## Gabra4 – Gamma-aminobutyric acid receptor subunit alpha-4 in Mus musculus [Q9D6F4]

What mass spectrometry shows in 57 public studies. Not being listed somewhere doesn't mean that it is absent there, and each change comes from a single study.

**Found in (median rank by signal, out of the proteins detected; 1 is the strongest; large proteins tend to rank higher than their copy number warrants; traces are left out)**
  thalamus | rank 2800 of 8800 (1 study)
  dentate gyrus | rank 2100 of 4700 (1 study)
  cerebral cortex | rank 3000 of 7000 (5 studies, 2900 to 4300)
  primary neurons | rank 3500 of 9200 (1 study)
  striatum | rank 3300 of 6500 (5 studies, 2700 to 4200)
  prefrontal cortex | rank 3300 of 6200 (3 studies, 2700 to 3600)
  brain | rank 3800 of 6700 (18 studies, middle half 3300 to 4600)
  hippocampus | rank 3600 of 5700 (14 studies, middle half 2600 to 4300)
  frontal cortex | rank 3600 of 5400 (2 studies, 2700 to 4500)
  cortex | rank 4400 of 6700 (1 study)
  cortical neurons | rank 5400 of 8600 (1 study)

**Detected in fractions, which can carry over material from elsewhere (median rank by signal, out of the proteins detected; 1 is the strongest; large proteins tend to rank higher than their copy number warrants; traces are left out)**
  brain, extracellular vesicles | rank 790 of 3700 (1 study)
  cerebral cortex, synaptoneurosomes | rank 2400 of 8600 (1 study)

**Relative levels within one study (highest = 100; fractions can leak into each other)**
  brain 100, liver 29, kidney 27

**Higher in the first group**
  brain of C57BL/6J mice | 4 weeks vs 1 week of age | 3.4x (n=9)

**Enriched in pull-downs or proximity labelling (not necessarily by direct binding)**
  streptavidin pull-downs of biotinylated proteins from isolated cortical blood vessels of adult mice with astrocyte-specific AAV expression | astrocyte TurboID endfoot pull-down vs tdTomato control pull-down, both LPS-injected | quantified only in TurboID LPS (n=3)
  immunoprecipitates from mouse hippocampus | anti-CAMKV IP vs no-antibody control | quantified only in anti-CAMKV (n=2)
  immunoprecipitates from mouse hippocampus extract | anti-α1 IP vs anti-Gria2/3 control IP | 92x (n=4)
  immunoprecipitates from mouse hippocampus extract | anti-α5 IP vs anti-Gria2/3 control IP | 22x (n=4)
  immunoprecipitates from mouse hippocampus extract | anti-Neuroligin 2 IP vs anti-Gria2/3 control IP | 6.9x (n=4)
  immunoprecipitates from mouse olfactory bulb extract | anti-α1 IP vs anti-Gria2/3 control IP | 43x (n=4)
  immunoprecipitates from mouse olfactory bulb extract | anti-α5 IP vs anti-Gria2/3 control IP | 14x (n=4)
  immunoprecipitates from mouse olfactory bulb extract | anti-Neuroligin 2 IP vs anti-Gria2/3 control IP | 9.9x (n=4)

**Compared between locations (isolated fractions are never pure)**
  Mus musculus | kidney vs brain | 3.7x lower (n=2)
  Mus musculus | liver vs brain | 3.5x lower (n=2)

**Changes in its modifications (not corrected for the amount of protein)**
  S398 phosphorylation (Q9D6F4): cortex of 4-6 week-old mice | TrkC D240A;D242A knock-in vs wild type | 1.5x higher (n=4)
  T423 phosphorylation (Q9D6F4): cultured hippocampal neurons from mouse embryos (DIV21) | high KCl (56 mM, 5 min) vs low KCl (5.6 mM, 5 min) | 1.8x lower (n=4)
  T423 phosphorylation (Q9D6F4): hippocampus of adult male C57BL/6N mice | pilocarpine-induced status epilepticus vs mock treatment, both 4 h after, diazepam given to both | 1.6x lower (n=4)
  T423 phosphorylation (Q9D6F4): hippocampus of adult male C57BL/6N mice | pilocarpine-induced status epilepticus vs mock treatment, both 24 h after, diazepam given to both | 1.7x lower (n=4)